# Metabolites identified in a Fusobacterium mortiferum culture grown 72 h without bile acids

Fusobacterium mortiferum, an anaerobic gut bacterium, was grown for 72 hours in growth medium with no bile acids added. This culture is the untreated reference for a study of how gut bacteria respond to bile acids. Compounds were named by matching tandem mass spectra to public spectral libraries.

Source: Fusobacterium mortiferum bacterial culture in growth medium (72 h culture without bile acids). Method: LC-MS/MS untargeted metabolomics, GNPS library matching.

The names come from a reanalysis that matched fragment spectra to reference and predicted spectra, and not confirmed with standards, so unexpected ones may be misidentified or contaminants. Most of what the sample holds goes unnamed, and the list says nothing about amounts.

  Agmatine
  cyclo(Tyr-Pro)
  Met-C4:0
  N-Acetylphenylalanine
  N-Acetyltryptophan
  Phe-C6:0
  Spermidine
  Tyr-C4:0

Agmatine and spermidine are polyamines; bacteria make agmatine by decarboxylating arginine. Several short-chain N-acyl amino acids were matched, including butyryl-methionine, butyryl-tyrosine and hexanoyl-phenylalanine, along with N-acetylated phenylalanine and tryptophan. Cyclo(Tyr-Pro) is a diketopiperazine that bacteria produce, but it can also form when peptone-rich media are heated.